## Drosophila melanogaster Dmel\CG18765 – IP10846p [Q4V4D1]

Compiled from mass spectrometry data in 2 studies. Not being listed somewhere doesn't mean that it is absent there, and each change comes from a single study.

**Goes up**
dissected guts of adult male Drosophila melanogaster; P. entomophila infection (6 h) vs uninfected: 1.7x (n=5)
dissected guts of adult male Drosophila melanogaster; P. entomophila infection (16 h) vs uninfected: 1.5x (n=5)
dissected guts of adult female Drosophila melanogaster; P. entomophila infection (16 h) vs uninfected: 1.8x (n=5)
indirect flight muscles of adult Drosophila melanogaster; salm knockdown vs wild type: 3.4x (n=2)